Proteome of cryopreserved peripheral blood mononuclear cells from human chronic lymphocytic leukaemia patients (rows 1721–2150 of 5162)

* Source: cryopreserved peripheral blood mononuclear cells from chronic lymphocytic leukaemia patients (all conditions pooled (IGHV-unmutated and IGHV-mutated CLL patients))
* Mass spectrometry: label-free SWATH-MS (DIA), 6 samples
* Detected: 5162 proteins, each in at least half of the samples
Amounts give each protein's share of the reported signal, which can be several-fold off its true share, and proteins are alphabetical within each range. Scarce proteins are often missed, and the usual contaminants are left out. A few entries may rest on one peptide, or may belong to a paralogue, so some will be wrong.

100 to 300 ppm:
gene,protein
ACAP2,"Arf-GAP with coiled-coil, ANK repeat and PH domain-containing protein 2"
ADPRS,ADP-ribosylhydrolase ARH3
ADSL,Adenylosuccinate lyase
AK1,Adenylate kinase isoenzyme 1
ANXA1,Annexin A1
APOO,MICOS complex subunit MIC26
ARHGAP30,Rho GTPase-activating protein 30
ARL1,ADP-ribosylation factor-like protein 1
ARL2,ADP-ribosylation factor-like protein 2
ASL,Argininosuccinate lyase
ATP6V0D1,V-type proton ATPase subunit d 1
ATXN2L,Ataxin-2-like protein
BAG2,BAG family molecular chaperone regulator 2
BANK1,B-cell scaffold protein with ankyrin repeats
BDH2,Dehydrogenase/reductase SDR family member 6
BLOC1S1,Biogenesis of lysosome-related organelles complex 1 subunit 1
BOLA2,BolA-like protein 2
C11orf54,Ester hydrolase C11orf54
CASP1,Caspase-1
CCDC6,Coiled-coil domain-containing protein 6
CD19,B-lymphocyte antigen CD19
CD2AP,CD2-associated protein
CLP1,Polyribonucleotide 5'-hydroxyl-kinase Clp1
CLPP,"ATP-dependent Clp protease proteolytic subunit, mitochondrial"
COPS2,COP9 signalosome complex subunit 2
COPZ1,Coatomer subunit zeta-1
COQ7,"NADPH-dependent 3-demethoxyubiquinone 3-hydroxylase, mitochondrial"
CPOX,"Oxygen-dependent coproporphyrinogen-III oxidase, mitochondrial"
CSTB,Cystatin-B
CTSB,Cathepsin B
CYBA,Cytochrome b-245 light chain
DBR1,Lariat debranching enzyme
DCTN3,Dynactin subunit 3
DDX51,ATP-dependent RNA helicase DDX51
DHX8,ATP-dependent RNA helicase DHX8
DMXL1,DmX-like protein 1
ECI2,Enoyl-CoA delta isomerase 2
EIF4E,Eukaryotic translation initiation factor 4E
EP400,E1A-binding protein p400
ETV6,Transcription factor ETV6
FAHD2A,"Oxaloacetate tautomerase FAHD2A, mitochondrial"
FXR1,RNA-binding protein FXR1
GCC2,GRIP and coiled-coil domain-containing protein 2
GLB1,Beta-galactosidase
GNS,N-acetylglucosamine-6-sulfatase
GOLGB1,Golgin subfamily B member 1
HIBCH,"3-hydroxyisobutyryl-CoA hydrolase, mitochondrial"
IPO7,Importin-7
ITGAL,Integrin alpha-L
KDM3B,Lysine-specific demethylase 3B
L2HGDH,"L-2-hydroxyglutarate dehydrogenase, mitochondrial"
LACTB,"Serine beta-lactamase-like protein LACTB, mitochondrial"
LCK,Tyrosine-protein kinase Lck
LRRK2,Leucine-rich repeat serine/threonine-protein kinase 2
LSS,Lanosterol synthase
LY75,Lymphocyte antigen 75
MAD1L1,Mitotic spindle assembly checkpoint protein MAD1
MAN2B1,Lysosomal alpha-mannosidase
MANF,Mesencephalic astrocyte-derived neurotrophic factor
MAP2K1,Dual specificity mitogen-activated protein kinase kinase 1
MNDA,Myeloid cell nuclear differentiation antigen
MRPL12,Large ribosomal subunit protein bL12m
MRPL4,Large ribosomal subunit protein uL4m
MRPS23,Small ribosomal subunit protein mS23
MTOR,Serine/threonine-protein kinase mTOR
MYBBP1A,Myb-binding protein 1A
MYL12A,Myosin regulatory light chain 12A
MYO1C,Unconventional myosin-Ic
NAA10,N-alpha-acetyltransferase 10
NAPG,Gamma-soluble NSF attachment protein
NCLN,BOS complex subunit NCLN
NDUFAF3,NADH dehydrogenase [ubiquinone] 1 alpha subcomplex assembly factor 3
NECAP2,Adaptin ear-binding coat-associated protein 2
NFRKB,Nuclear factor related to kappa-B-binding protein
NR2C2,Nuclear receptor subfamily 2 group C member 2
NSMCE1,Non-structural maintenance of chromosomes element 1 homolog
NSMCE4A,Non-structural maintenance of chromosomes element 4 homolog A
NUDC,Nuclear migration protein nudC
NUDT3,Diphosphoinositol polyphosphate phosphohydrolase 1
OXSM,"3-oxoacyl-[acyl-carrier-protein] synthase, mitochondrial"
PAPOLA,Poly(A) polymerase alpha
PARN,Poly(A)-specific ribonuclease PARN
PDLIM2,PDZ and LIM domain protein 2
PHC3,Polyhomeotic-like protein 3
PKN1,Serine/threonine-protein kinase N1
PLAA,Phospholipase A-2-activating protein
PPAT,Amidophosphoribosyltransferase
PPP3CC,Serine/threonine-protein phosphatase 2B catalytic subunit gamma isoform
PPP4R1,Serine/threonine-protein phosphatase 4 regulatory subunit 1
PPP6C,Serine/threonine-protein phosphatase 6 catalytic subunit
PRF1,Perforin-1
PRPF3,U4/U6 small nuclear ribonucleoprotein Prp3
PSME3,Proteasome activator complex subunit 3
PSMF1,Proteasome inhibitor PI31 subunit
PTDSS1,Phosphatidylserine synthase 1
RAB1A,Ras-related protein Rab-1A
RAB2A,Ras-related protein Rab-2A
RAB5B,Ras-related protein Rab-5B
RABGEF1,Rab5 GDP/GTP exchange factor
RAD23A,UV excision repair protein RAD23 homolog A
RASA1,Ras GTPase-activating protein 1
RBM22,Pre-mRNA-splicing factor RBM22
RFC3,Replication factor C subunit 3
RIN3,Ras and Rab interactor 3
RNASEH2C,Ribonuclease H2 subunit C
RPL11,Large ribosomal subunit protein uL5
RPL13,Large ribosomal subunit protein eL13
RPL3,Large ribosomal subunit protein uL3
RPL8,Large ribosomal subunit protein uL2
RPS18,Small ribosomal subunit protein uS13
RRP9,U3 small nucleolar RNA-interacting protein 2
SCAF4,SR-related and CTD-associated factor 4
SEC13,Protein SEC13 homolog
SELENOF,Selenoprotein F
SLC25A19,Mitochondrial thiamine pyrophosphate carrier
SLC25A20,Mitochondrial carnitine/acylcarnitine carrier protein
SNRPF,Small nuclear ribonucleoprotein F
SRM,Spermidine synthase
STAT6,Signal transducer and activator of transcription 6
SUN2,SUN domain-containing protein 2
SUPT4H1,Transcription elongation factor SPT4
SYNRG,Synergin gamma
SYTL1,Synaptotagmin-like protein 1
TAF6,Transcription initiation factor TFIID subunit 6
TBCD,Tubulin-specific chaperone D
TEX10,Testis-expressed protein 10
TOM1,Target of Myb1 membrane trafficking protein
TOP1,DNA topoisomerase 1
TRUB1,Pseudouridylate synthase TRUB1
UBL4A,Ubiquitin-like protein 4A
UFC1,Ubiquitin-fold modifier-conjugating enzyme 1
URB1,Nucleolar pre-ribosomal-associated protein 1
WDR70,WD repeat-containing protein 70
WTAP,Pre-mRNA-splicing regulator WTAP

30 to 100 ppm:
gene name,protein
ABCF3,ATP-binding cassette sub-family F member 3
ACBD3,Golgi resident protein GCP60
ACOT8,Acyl-coenzyme A thioesterase 8
ACOX3,Peroxisomal acyl-coenzyme A oxidase 3
ACYP1,Acylphosphatase-1
ADPGK,ADP-dependent glucokinase
AHCTF1,Protein ELYS
AIMP1,Aminoacyl tRNA synthase complex-interacting multifunctional protein 1
ALDH1B1,"Aldehyde dehydrogenase X, mitochondrial"
ANKFY1,Rabankyrin-5
APIP,Methylthioribulose-1-phosphate dehydratase
ARF4,ADP-ribosylation factor 4
ARHGAP15,Rho GTPase-activating protein 15
ASMTL,Probable bifunctional dTTP/UTP pyrophosphatase/methyltransferase protein
ATP1B3,Sodium/potassium-transporting ATPase subunit beta-3
ATP2B1,Plasma membrane calcium-transporting ATPase 1
B3GALT6,"Beta-1,3-galactosyltransferase 6"
BDH1,"D-beta-hydroxybutyrate dehydrogenase, mitochondrial"
BLVRB,Flavin reductase (NADPH)
BPGM,Bisphosphoglycerate mutase
BSG,Basigin
BTAF1,TATA-binding protein-associated factor 172
CARS2,"Probable cysteine--tRNA ligase, mitochondrial"
CASP8,Caspase-8
CBX1,Chromobox protein homolog 1
CBX5,Chromobox protein homolog 5
CCDC124,Coiled-coil domain-containing protein 124
CCDC50,Coiled-coil domain-containing protein 50
CD22,B-cell receptor CD22
CHKB,Choline/ethanolamine kinase
CHMP4A,Charged multivesicular body protein 4a
CLPX,"ATP-dependent clpX-like chaperone, mitochondrial"
CMPK1,UMP-CMP kinase
CNN2,Calponin-2
CNPY2,Protein canopy homolog 2
COPS3,COP9 signalosome complex subunit 3
COPS6,COP9 signalosome complex subunit 6
COPS8,COP9 signalosome complex subunit 8
COQ8A,"Atypical kinase COQ8A, mitochondrial"
COQ9,"Ubiquinone biosynthesis protein COQ9, mitochondrial"
CROCC,Rootletin
CTDSPL2,CTD small phosphatase-like protein 2
CTPS1,CTP synthase 1
CUL1,Cullin-1
CYB5R1,NADH-cytochrome b5 reductase 1
CYCS,Cytochrome c
DAP3,Small ribosomal subunit protein mS29
DAXX,Death domain-associated protein 6
DCAF7,DDB1- and CUL4-associated factor 7
DDX50,ATP-dependent RNA helicase DDX50
DEFA1,Neutrophil defensin 1
DHX16,Pre-mRNA-splicing factor ATP-dependent RNA helicase DHX16
DHX30,ATP-dependent RNA helicase DHX30
DMAC2L,"ATP synthase subunit s, mitochondrial"
DNAJA1,DnaJ homolog subfamily A member 1
DNAJC9,DnaJ homolog subfamily C member 9
DNLZ,DNL-type zinc finger protein
DTX3L,E3 ubiquitin-protein ligase DTX3L
DYNC1I2,Cytoplasmic dynein 1 intermediate chain 2
EDF1,Endothelial differentiation-related factor 1
EIF2AK2,"Interferon-induced, double-stranded RNA-activated protein kinase"
EIF3M,Eukaryotic translation initiation factor 3 subunit M
ELMOD2,ELMO domain-containing protein 2
ELOB,Elongin-B
ENO2,Gamma-enolase
ENSA,Alpha-endosulfine
ERBIN,Erbin
EXOC7,Exocyst complex component 7
EXOSC5,Exosome complex component RRP46
EXOSC8,Exosome complex component RRP43
FAF1,FAS-associated factor 1
FAF2,FAS-associated factor 2
FAM120B,Constitutive coactivator of peroxisome proliferator-activated receptor gamma
FAM20B,Glycosaminoglycan xylosylkinase
FBXO22,F-box only protein 22
FGR,Tyrosine-protein kinase Fgr
FKBP15,FK506-binding protein 15
FKBP3,Peptidyl-prolyl cis-trans isomerase FKBP3
FNBP4,Formin-binding protein 4
FOXK1,Forkhead box protein K1
GCHFR,GTP cyclohydrolase 1 feedback regulatory protein
GET3,ATPase GET3
GM2A,Ganglioside GM2 activator
GMDS,"GDP-mannose 4,6 dehydratase"
GMFB,Glia maturation factor beta
GMPR2,GMP reductase 2
GNAS,Guanine nucleotide-binding protein G(s) subunit alpha isoforms XLas
GPATCH11,G patch domain-containing protein 11
GPSM3,G-protein-signaling modulator 3
GSTZ1,Maleylacetoacetate isomerase
GTF2A1,Transcription initiation factor IIA subunit 1
GTF2A2,Transcription initiation factor IIA subunit 2
HACD3,Very-long-chain (3R)-3-hydroxyacyl-CoA dehydratase 3
HAGH,"Hydroxyacylglutathione hydrolase, mitochondrial"
HAT1,Histone acetyltransferase type B catalytic subunit
HDAC2,Histone deacetylase 2
HDDC3,"Guanosine-3',5'-bis(diphosphate) 3'-pyrophosphohydrolase MESH1"
HDHD2,Haloacid dehalogenase-like hydrolase domain-containing protein 2
HEXB,Beta-hexosaminidase subunit beta
HINT1,Adenosine 5'-monophosphoramidase HINT1
HLA-DRB1,"HLA class II histocompatibility antigen, DRB1 beta chain"
HMGN1,Non-histone chromosomal protein HMG-14
HNRNPDL,Heterogeneous nuclear ribonucleoprotein D-like
HSPBP1,Hsp70-binding protein 1
IAH1,Isoamyl acetate-hydrolyzing esterase 1 homolog
IDE,Insulin-degrading enzyme
IDH3G,"Isocitrate dehydrogenase [NAD] subunit gamma, mitochondrial"
IGBP1,Immunoglobulin-binding protein 1
ILK,Scaffold protein ILK
IMP3,U3 small nucleolar ribonucleoprotein protein IMP3
INTS10,Integrator complex subunit 10
INTS7,Integrator complex subunit 7
IRF2BPL,Probable E3 ubiquitin-protein ligase IRF2BPL
IRF3,Interferon regulatory factor 3
ISY1,Pre-mRNA-splicing factor ISY1 homolog
ITPA,Inosine triphosphate pyrophosphatase
KPNA6,Importin subunit alpha-7
LACTB2,Endoribonuclease LACTB2
LAMTOR5,Ragulator complex protein LAMTOR5
LANCL2,LanC-like protein 2
LARP1,La-related protein 1
LARS2,"Leucine--tRNA ligase, mitochondrial"
LPP,Lipoma-preferred partner
LRRFIP1,Leucine-rich repeat flightless-interacting protein 1
LYPLAL1,Lysophospholipase-like protein 1
LYSMD2,LysM and putative peptidoglycan-binding domain-containing protein 2
MED24,Mediator of RNA polymerase II transcription subunit 24
METTL3,N(6)-adenosine-methyltransferase catalytic subunit METTL3
MGMT,Methylated-DNA--protein-cysteine methyltransferase
MLEC,Malectin
MLYCD,"Malonyl-CoA decarboxylase, mitochondrial"
MMAA,"Methylmalonic aciduria type A protein, mitochondrial"
MRPL17,Large ribosomal subunit protein bL17m
MRPL19,Large ribosomal subunit protein bL19m
MRPL21,Large ribosomal subunit protein bL21m
MRPL37,Large ribosomal subunit protein mL37
MRPL49,Large ribosomal subunit protein mL49
MT-ND1,NADH-ubiquinone oxidoreductase chain 1
MTMR14,"Phosphatidylinositol-3,5-bisphosphate 3-phosphatase MTMR14"
MTX1,Metaxin-1
MYEF2,Myelin expression factor 2
MZB1,Marginal zone B- and B1-cell-specific protein
NARS2,Asparaginyl-tRNA synthetase
NCOA3,Nuclear receptor coactivator 3
NDUFB3,NADH dehydrogenase [ubiquinone] 1 beta subcomplex subunit 3
NDUFS2,"NADH dehydrogenase [ubiquinone] iron-sulfur protein 2, mitochondrial"
NELFA,Negative elongation factor A
NFATC2,"Nuclear factor of activated T-cells, cytoplasmic 2"
NGLY1,Peptide-N(4)-(N-acetyl-beta-glucosaminyl)asparagine amidase
NMNAT1,Nicotinamide/nicotinic acid mononucleotide adenylyltransferase 1
NOL11,Nucleolar protein 11
NOLC1,Nucleolar and coiled-body phosphoprotein 1
NOP10,H/ACA ribonucleoprotein complex subunit 3
NOP9,Nucleolar protein 9
NSDHL,"Sterol-4-alpha-carboxylate 3-dehydrogenase, decarboxylating"
NUP58,Nucleoporin p58/p45
OSBPL8,Oxysterol-binding protein-related protein 8
PAPSS1,Bifunctional 3'-phosphoadenosine 5'-phosphosulfate synthase 1
PARP9,Protein mono-ADP-ribosyltransferase PARP9
PBXIP1,Pre-B-cell leukemia transcription factor-interacting protein 1
PCBP3,Poly(rC)-binding protein 3
PDCD5,Programmed cell death protein 5
PDXP,Chronophin
PFDN4,Prefoldin subunit 4
PGGT1B,Geranylgeranyl transferase type-1 subunit beta
PHF3,PHD finger protein 3
PIGS,GPI-anchor transamidase component PIGS
PITPNM1,Membrane-associated phosphatidylinositol transfer protein 1
PLCL2,Inactive phospholipase C-like protein 2
PLEKHO2,Pleckstrin homology domain-containing family O member 2
PMVK,Phosphomevalonate kinase
PNPLA6,Patatin-like phospholipase domain-containing protein 6
POLD1,DNA polymerase delta catalytic subunit
POLDIP2,Polymerase delta-interacting protein 2
POLDIP3,Polymerase delta-interacting protein 3
POLR1C,DNA-directed RNA polymerases I and III subunit RPAC1
POLR2C,DNA-directed RNA polymerase II subunit RPB3
POLR3B,DNA-directed RNA polymerase III subunit RPC2
PPIE,Peptidyl-prolyl cis-trans isomerase E
PPIG,Peptidyl-prolyl cis-trans isomerase G
PPP1CC,Serine/threonine-protein phosphatase PP1-gamma catalytic subunit
PPP2R5D,Serine/threonine-protein phosphatase 2A 56 kDa regulatory subunit delta isoform
PPP4C,Serine/threonine-protein phosphatase 4 catalytic subunit
PPP4R3A,Serine/threonine-protein phosphatase 4 regulatory subunit 3A
PPP6R2,Serine/threonine-protein phosphatase 6 regulatory subunit 2
PRDX4,Peroxiredoxin-4
PREB,Guanine nucleotide-exchange factor SEC12
PRKAG1,5'-AMP-activated protein kinase subunit gamma-1
PRKD2,Serine/threonine-protein kinase D2
PRPF38A,Pre-mRNA-splicing factor 38A
PRRC1,Protein PRRC1
PRRC2A,Protein PRRC2A
PSMD4,26S proteasome non-ATPase regulatory subunit 4
PSMD7,26S proteasome non-ATPase regulatory subunit 7
PSMD8,26S proteasome non-ATPase regulatory subunit 8
PSPC1,Paraspeckle component 1
PTPA,Serine/threonine-protein phosphatase 2A activator
RAB22A,Ras-related protein Rab-22A
RBM10,RNA-binding protein 10
RBM3,RNA-binding protein 3
RBM5,RNA-binding protein 5
RBM6,RNA-binding protein 6
RBM8A,RNA-binding protein 8A
RBMXL1,"RNA binding motif protein, X-linked-like-1"
REL,Proto-oncogene c-Rel
RELA,Transcription factor p65
RGS10,Regulator of G-protein signaling 10
RIDA,2-iminobutanoate/2-iminopropanoate deaminase
RNASET2,Ribonuclease T2
RNF40,E3 ubiquitin-protein ligase BRE1B
RPL10,Large ribosomal subunit protein uL16
RPL14,Large ribosomal subunit protein eL14
RPL15,Large ribosomal subunit protein eL15
RPL18,Large ribosomal subunit protein eL18
RPL7A,Large ribosomal subunit protein eL8
RPS6,Small ribosomal subunit protein eS6
RSF1,Remodeling and spacing factor 1
RUSF1,RUS family member 1
SBNO1,Protein strawberry notch homolog 1
SCARB2,Lysosome membrane protein 2
SCFD2,Sec1 family domain-containing protein 2
SCYL1,N-terminal kinase-like protein
SERBP1,SERPINE1 mRNA-binding protein 1
SERPINB6,Serpin B6
SETD1A,Histone-lysine N-methyltransferase SETD1A
SF3B4,Splicing factor 3B subunit 4
SGPL1,Sphingosine-1-phosphate lyase 1
SH3GLB2,Endophilin-B2
SH3KBP1,SH3 domain-containing kinase-binding protein 1
SHMT1,"Serine hydroxymethyltransferase, cytosolic"
SKIC8,Superkiller complex protein 8
SLC25A1,"Tricarboxylate transport protein, mitochondrial"
SLC30A9,"Proton-coupled zinc antiporter SLC30A9, mitochondrial"
SLC66A3,Solute carrier family 66 member 3
SMARCD2,SWI/SNF-related matrix-associated actin-dependent regulator of chromatin subfamily D member 2
SNX8,Sorting nexin-8
SPAST,Spastin
SRCAP,Helicase SRCAP
SREK1,Splicing regulatory glutamine/lysine-rich protein 1
SRP54,Signal recognition particle subunit SRP54
SRSF10,Serine/arginine-rich splicing factor 10
SRSF5,Serine/arginine-rich splicing factor 5
STAT2,Signal transducer and activator of transcription 2
STT3B,Dolichyl-diphosphooligosaccharide--protein glycosyltransferase subunit STT3B
STX5,Syntaxin-5
SUCLG1,"Succinate--CoA ligase [ADP/GDP-forming] subunit alpha, mitochondrial"
SUPV3L1,"ATP-dependent RNA helicase SUPV3L1, mitochondrial"
TBC1D28,TBC1 domain family member 28
TECR,Very-long-chain enoyl-CoA reductase
TFAM,"Transcription factor A, mitochondrial"
TFEB,Transcription factor EB
TGFBRAP1,Transforming growth factor-beta receptor-associated protein 1
THAP11,THAP domain-containing protein 11
TIMM29,Mitochondrial import inner membrane translocase subunit Tim29
TM9SF3,Transmembrane 9 superfamily member 3
TMX4,Thioredoxin-related transmembrane protein 4
TOLLIP,Toll-interacting protein
TOMM34,Mitochondrial import receptor subunit TOM34
TOMM5,Mitochondrial import receptor subunit TOM5 homolog
TPRKB,EKC/KEOPS complex subunit TPRKB
TRAPPC2L,Trafficking protein particle complex subunit 2-like protein
TRAPPC3,Trafficking protein particle complex subunit 3
TRAPPC4,Trafficking protein particle complex subunit 4
TRIM25,E3 ubiquitin/ISG15 ligase TRIM25
TRMT1L,tRNA (guanine(27)-N(2))-dimethyltransferase
TUBA1C,Tubulin alpha-1C chain
TUBGCP2,Gamma-tubulin complex component 2
TUBGCP3,Gamma-tubulin complex component 3
UHRF2,E3 ubiquitin-protein ligase UHRF2
URB2,Unhealthy ribosome biogenesis protein 2 homolog
UROD,Uroporphyrinogen decarboxylase
USP10,Ubiquitin carboxyl-terminal hydrolase 10
USP48,Ubiquitin carboxyl-terminal hydrolase 48
UTP15,U3 small nucleolar RNA-associated protein 15 homolog
UTP20,Small subunit processome component 20 homolog
UVRAG,UV radiation resistance-associated gene protein
VAC14,Protein VAC14 homolog
VAMP8,Vesicle-associated membrane protein 8
VAPA,Vesicle-associated membrane protein-associated protein A
VAV2,Guanine nucleotide exchange factor VAV2
VCPIP1,Deubiquitinating protein VCPIP1
VKORC1L1,Vitamin K epoxide reductase complex subunit 1-like protein 1
VPS39,Vam6/Vps39-like protein
VPS45,Vacuolar protein sorting-associated protein 45
VPS4A,Vacuolar protein sorting-associated protein 4A
VPS50,Syndetin
VTA1,Vacuolar protein sorting-associated protein VTA1 homolog
WDR26,WD repeat-containing protein 26
WIPI2,WD repeat domain phosphoinositide-interacting protein 2
XPOT,Exportin-T
XRN1,5'-3' exoribonuclease 1
ZC3H14,Zinc finger CCCH domain-containing protein 14
ZNF326,DBIRD complex subunit ZNF326
ZPR1,Zinc finger protein ZPR1
ZW10,Centromere/kinetochore protein zw10 homolog
ZZEF1,Zinc finger ZZ-type and EF-hand domain-containing protein 1